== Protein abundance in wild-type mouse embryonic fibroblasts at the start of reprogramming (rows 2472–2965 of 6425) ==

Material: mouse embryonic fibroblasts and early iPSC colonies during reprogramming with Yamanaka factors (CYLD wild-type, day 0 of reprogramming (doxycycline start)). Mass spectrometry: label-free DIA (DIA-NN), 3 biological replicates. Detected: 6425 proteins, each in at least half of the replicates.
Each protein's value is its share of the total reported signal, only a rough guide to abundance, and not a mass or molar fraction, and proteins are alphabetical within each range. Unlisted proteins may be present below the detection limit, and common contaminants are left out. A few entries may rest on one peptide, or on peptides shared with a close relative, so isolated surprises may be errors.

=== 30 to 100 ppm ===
2200002D01Rik; Aak1; Aamp; Abcb7; Abcc3/Abcc1; Abcd3; Abcf3; Abi2/Abi1; Abt1; Acadsb; Aco1; Acot8; Acsl3; Acss2; Actbl2; Acyp1; Adam10; Adpgk; Afap1; Afg3l2; Akap13; Alcam; Alg11; Alg5; Amacr; Amfr; Ankfy1; Ano10; Anp32b.
Anp32e; Apbb2; Apip; Aprt; Arap1; Arf3/Arf1/Arf2; Arf6; Arfgap2; Arfip1; Arhgef17; Arvcf/Ncbp1; Arxes1/Arxes2; Ascc1; Asl; Atad1; Atp11c; Atp13a1; Atp6v1h; Axl; B4galt5; Babam2; Bak1; Baz1a; Baz2a; Bcar1; Bicd2; Blvra; Bod1l; Brcc3.
Brix1; Bud23; Bud31; Calm1/Calm2/Calm3; Cbr1; Cd2ap; Cdc27; Cdc42se1; Cdk13; Cdkal1; Cdkn2a; Cds2; Cep55; Cert1; Cfap298; Chd7/Chd8; Chid1; Chmp2b; Cirbp; Ckap2; Clip1; Clip2; Cmas; Cnot2; Cnot3; Cnot4; Cog3; Cog6; Col4a2.
Cope; Cops3; Copz2; Cpsf3; Cpt2; Cracd; Crnkl1; Csnk1a1; Ctdnep1; Cthrc1; Ctnnbl1; Cul2; Cul7; Dapk3; Dcaf8; Dck; Dctn2; Dctn4; Ddx23; Ddx27; Ddx41; Dennd4c; Denr; Dhcr7; Dhfr; Dhx37; Dhx38; Dip2b; Dis3l2.
Dnajb12; Dnajc19; Dnajc5; Dock1; Dok1; Drg2; Dus3l; Dynlrb1; Ehmt2; Emilin1; Endod1; Eogt; Epdr1; Erlin1; Exoc4; Exoc5; Exoc7; Fads1; Fah; Fam193a; Fblim1; Fdx1; Fignl1; Fkbp14; Fkbp15; Fkbp5; Frmd8; Galnt1; Galnt7.
Gba1; Gbf1; Gcat; Gcc2; Gcfc2; Ghdc; Glod4; Gmpr2; Gnl2; Golga5; Golm1; Gprc5a; Gpx7; Grsf1; Gsr; Gss; Gtf2h2; Gtpbp1; Gyg1; Hacd3; Hccs; Hdac7; Heatr3; Hectd3; Hells; Hexim1; Hibch; Hnrnpll; Hprt1.
Hs1bp3; Hspbap1; Ier3ip1; Ikbip; Ino80b; Ints1; Ints9; Irf2bpl; Iscu; Itgb3; Itpr3; Itsn1; Jpt2; Kif1b; Kif4; Kifbp; Klc1; Kmt2a; Kpna3; Lage3; Lama4; Lamb2; Larp7; Lemd3; Letm1; Lhx5/Lhx1; Lig1; Lmnb2; Loxl1.
Lpar1; Lrrc47; Lsm7; Maco1; Mad1l1; Mafg/Mafk; Mafk; Maged1; Mak16; Man1a2; Map1a; Mapk13; Mars2; Mbd2; Mcmbp; Mcu; Mdn1; Mecr; Med14; Mettl1; Mfsd1; Mgat2; Mical1; Mical2; Micos13; Mkln1; Mllt10; Mospd2; Mphosph8.
Mre11; Mri1; Mrpl16; Mrpl2; Mrpl27; Mrpl34; Mrpl44; Mrpl48; Mrpl57; Mrps18a; Mrps26; Mrps31; Mrps6; Msh6; mt-Co3; Mtarc2; Mtfr1l; Mvd; Myg1; Naa12; Naa25; Naa35; Nae1; Nampt; Nans; Nbas; Nbn; Ncapg; Ncaph.
Ncor2; Ndrg1; Ndufa12; Ndufa5; Ndufa9; Ndufv3; Nelfa; Nhlrc2; Nit1; Nme4; Nmt2; Noc4l; Nop10; Nop9; Nosip; Notch2; Nrp1; Nsa2; Nt5dc2; Nt5dc3; Nup37; Nup43; Nup54; Nxn; Ogdhl; Os9; Osbp; Otud4; Oxr1.
P2rx4; P3h3; Pacc1; Paf1; Paip1; Pam16; Papss1; Parp3; Pbxip1; Pccb; Pdcd5; Pdpn; Pdxk; Pelo; Pepd; Pex11b; Pgs1; Phax; Phf14; Phka2; Pigk; Pinx1; Pip5k1a; Pitpnb; Pkn2; Plau; Plcd1; Plekhg3; Plgrkt.
Plscr3; Plxna1; Pnkp; Poglut1; Polr2g; Ppat; Ppfia1; Pphln1; Ppl; Ppp1r11; Ppp1r12c; Ppp1r8; Ppp2r5d; Ppp4r3a/Ppp4r3b; Ppp5c; Prc1; Prcp; Prkci; Prpf31; Psmf1; Psmg1; Ptcd3; Ptgs1; Ptk2; Ptpa; Ptpn12; Ptpn14; Ptpn23; Ptrh1.
Pwp2; Pxn; Rab31; Rad21; Rbm10; Rbm19; Rbm5; Rbm6; Rbpj; Rbx1; Rela; Rexo2; Rfc5; Ric8a; Riok1; Riox1; Rnasek; Rnf2; Rock1; Romo1; Rpp30; Rprd1b; Rps19bp1; Rps6ka3; Rrp1; Rrp8; Rtf1; Scd2/Scd1; Sco2.
Scyl2; Sdc2; Selenof; Selenow; Sema4c; Senp7; Septin10; Sestd1; Sf3b4; Sh3glb1; Sin3a; Sipa1l1; Skp1; Slc12a7; Slc16a3; Slc25a51; Slc4a1ap; Slmap; Smap; Smap1; Smpd2; Smpd4; Snip1; Snx17; Sos1; Specc1; Spp2; Spryd4; Srp14.
Srpk2/Srpk1; Srsf4; Stam; Stim1; Stmn1/Stmn2; Strn4/Strn3; Suclg2; Suds3; Supt6h; Surf1; Suv39h2; Swap70; Syvn1; Taco1; Tamm41; Tarbp1; Tbc1d24; Tbcd; Tbce; Tead1; Tex264; Tfip11; Thbs2; Thoc2; Thoc7; Thop1; Timm17b; Tmem245; Tmem30a.
Tmem41b; Tmx2; Tnfaip2; Tnpo3; Tnxb; Tomm34; Tox2; Tp53bp1; Trabd; Tram1; Trip12; Trip13; Trip4; Tsnax; Tspan31; Ttc13; Tuba3a; Uap1l1; Ube2v1/Ube2v2; Ube2v2; Uchl1; Ufl1; Uhrf1; Uhrf1bp1; Upf2; Upp1; Usp19; Usp39; Usp47.
Usp9x; Utp11; Utp3; Utp4; Utp6; Vamp8; Vps26a; Vps36; Vta1; Wapl; Washc2; Washc5; Wdr33; Wdr36; Wdr5; Wdr74; Wdr91; Wwc2; Xpo4; Xrcc1; Ythdc2; Zc3h14; Zc3h4; Zc3h8; Zmat2; Zmynd8; Znf638; Znf787; Zpr1.
Zzef1.